yggN – Uncharacterized protein YggN, Escherichia coli

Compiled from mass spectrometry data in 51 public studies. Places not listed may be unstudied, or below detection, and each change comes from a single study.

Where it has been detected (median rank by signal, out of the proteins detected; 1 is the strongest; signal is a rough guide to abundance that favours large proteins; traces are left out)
• biofilm [#630 of 2100 (2 studies)]
• cultured cells (Escherichia coli with Escherichia phage hildybeyeler) [#930 of 2400 (1 study)]
• cultured cells [#850 of 1900 (42 studies, middle half 690 to 1100)]
• cultured cells (Escherichia coli with Escherichia virus T7) [#1100 of 2700 (1 study)]

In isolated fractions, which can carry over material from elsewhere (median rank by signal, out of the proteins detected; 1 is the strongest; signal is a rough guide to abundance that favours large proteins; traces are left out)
• cultured cells, extracellular vesicles [#120 of 580 (1 study)]
• colony biofilm, outer membrane and extracellular matrix [#160 of 610 (1 study)]

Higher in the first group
• hfq deletion vs wild type, in Escherichia coli K-12 MG1655 cells grown in Gutnick minimal medium and nitrogen-starved for 24 h: 1.5x (n=3)
• tusA deletion vs wild type, in Escherichia coli BW25113 cells grown anaerobically in LB with nitrate: 1.6x (n=3)
• mnmA deletion vs wild type, in Escherichia coli BW25113 cells grown anaerobically in LB with nitrate: 1.8x (n=3)
• evolved K4Me1 vs K4e parental strain, during mevalonate production, in engineered formatotrophic Escherichia coli K4 strains carrying the mevalonate pathway plasmid: 2x (n=4)
• tolC ybjP double deletion vs wild type, exponential phase, in Escherichia coli BW25113 cells grown in Mueller Hinton broth, exponential phase: 1.5x (n=3)
• EPEC-1 TirAA infection (2 h) vs uninfected, in human SNU-C5 colorectal cancer cells: 17x (n=2)

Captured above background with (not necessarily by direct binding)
• PL6 probe enrichment vs DMSO, in probe-labelled proteins enriched from live Escherichia coli K12 ΔpdxJ cells: 7.9x (n=3)
• DXPS-ABP 1 adduct pull-down vs biotin control, in pull-downs from Escherichia coli MG1655 lysate with immobilized DXPS-ABP 1 adducts: 2.3x (n=3, technical repeats)